Bos taurus ACTR1B Beta-centractin

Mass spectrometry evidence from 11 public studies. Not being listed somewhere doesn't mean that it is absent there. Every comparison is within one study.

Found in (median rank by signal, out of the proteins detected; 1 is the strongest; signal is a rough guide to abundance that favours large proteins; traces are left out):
* cumulus cells; no. 730 of 2100 (1 study)
* granulosa cells; no. 1000 of 4100 (1 study)
* myoblasts; no. 1200 of 4800 (1 study)
* anterior pituitary; no. 1300 of 3800 (1 study)
* 8-12 cell embryo; no. 950 of 1600 (1 study)
* 4-6 cell embryo; no. 1000 of 1600 (1 study)
* sperm; no. 1300 of 2500 (1 study)
* embryo; no. 1200 of 1700 (1 study)
* testis; no. 2100 of 4400 (1 study)
* submandibular gland; no. 2100 of 3100 (1 study)
* kidney; no. 2800 of 5200 (1 study)

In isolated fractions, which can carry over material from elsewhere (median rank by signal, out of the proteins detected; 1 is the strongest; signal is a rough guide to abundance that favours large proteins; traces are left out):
* heart, mitochondria; no. 1000 of 3500 (1 study)